== Glycine max LOC547523 Ferric leghemoglobin reductase-2 ==

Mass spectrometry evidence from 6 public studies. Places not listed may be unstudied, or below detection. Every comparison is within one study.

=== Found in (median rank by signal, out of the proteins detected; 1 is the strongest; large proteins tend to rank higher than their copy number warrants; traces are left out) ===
root; #160 of 5500 (1 study)
leaf; #1000 of 7200 (1 study)
tofu; #750 of 1300 (1 study)
alternative protein food; #1400 of 4300 (1 study)
radicle; #1300 of 3100 (1 study)
seed; #1400 of 3500 (1 study)